== CNAG_06840 Elongation factor 2, Cryptococcus neoformans ==

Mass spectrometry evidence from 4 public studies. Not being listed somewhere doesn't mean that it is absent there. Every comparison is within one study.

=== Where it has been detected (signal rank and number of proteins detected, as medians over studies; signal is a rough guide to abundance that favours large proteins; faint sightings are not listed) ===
- cultured cells; rank 11 of 2700 (3 studies, 5 to 30)

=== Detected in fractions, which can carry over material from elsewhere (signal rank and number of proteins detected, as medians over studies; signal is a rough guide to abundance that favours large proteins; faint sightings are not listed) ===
- cultured cells, cytoplasm; rank 55 of 820 (1 study)

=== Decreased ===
- DMEM at 37°C and 5% CO2 vs YPD at 30°C, wild type — Cryptococcus neoformans KN99 cells — 2x (n=4)